== Noto, Homeobox protein notochord, Mus musculus [Q5TIS6] ==

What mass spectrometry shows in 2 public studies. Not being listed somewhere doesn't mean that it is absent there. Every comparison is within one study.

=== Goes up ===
postnatal day 5 vs day 2, in oocytes isolated from mouse ovaries: 2.1× (n=6)

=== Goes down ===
high-fat diet with ethanol in drinking water vs untreated, in peptidisc membrane protein library from liver of mice: 1.8× (n=3)
postnatal day 15 vs day 10, in oocytes isolated from mouse ovaries: 3.4× (n=6)

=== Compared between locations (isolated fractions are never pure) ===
lung vs liver, in Mus musculus membranes: 2.3× lower (n=3)